Title: Metabolites identified in rat blood plasma by reversed-phase LC-MS/MS

Blood plasma from rats was profiled by untargeted liquid chromatography–tandem mass spectrometry, with compounds named by matching fragment spectra to reference libraries. The work examines organic anion transporters (OATs), kidney transporters that move many gut-microbe-derived metabolites from blood into urine.

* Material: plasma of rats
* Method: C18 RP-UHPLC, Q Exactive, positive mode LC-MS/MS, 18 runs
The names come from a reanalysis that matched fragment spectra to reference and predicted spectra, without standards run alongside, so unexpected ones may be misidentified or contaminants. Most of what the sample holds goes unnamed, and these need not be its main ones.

* Methionine [seen in 18 of 18 runs]
* Tyrosine [seen in 18 of 18 runs]
* Cholic acid [seen in 15 of 18 runs]
* Pantothenic acid [seen in 15 of 18 runs]
* Glu-Tyr [seen in 14 of 18 runs]
* Arginine [seen in 12 of 18 runs]
* CAR 2:0 [seen in 12 of 18 runs]
* Kynurenine [seen in 9 of 18 runs]
* gamma-Glutamylmethionine [seen in 8 of 18 runs]
* Probenecid [seen in 7 of 18 runs]
* Citrulline [seen in 3 of 18 runs]
* Glycocholic acid [seen in 3 of 18 runs]
* N6-Threonylcarbamoyladenosine [seen in 2 of 18 runs]

Amino acids such as methionine and tyrosine, the primary bile acid cholic acid, and pantothenic acid (vitamin B5) are among the compounds most consistently detected. Probenecid is not a natural metabolite but a classic OAT inhibitor, and because it appears in only part of the runs, some animals were probably given it as part of the transporter study.